LOC100381643 – Actin-7 in Zea mays

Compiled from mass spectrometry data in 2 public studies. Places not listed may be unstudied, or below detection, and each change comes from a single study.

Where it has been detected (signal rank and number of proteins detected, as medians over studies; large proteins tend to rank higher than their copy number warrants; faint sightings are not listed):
• callus  rank 160 of 1400 (1 study)
• embryo  rank 180 of 1700 (1 study)
• root  rank 740 of 2200 (1 study)

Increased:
• callus induced in culture from mature zygotic embryos of maize Tuxpeño VS-535 vs mature zygotic embryos of maize Tuxpeño VS-535; callus induced from mature embryo (one month) vs mature embryo: 2.4x (n=3)

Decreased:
• mature zygotic embryos of maize Tuxpeño VS-535 vs immature zygotic embryos of maize Tuxpeño VS-535; mature embryo vs immature embryo: 1.6x (n=3)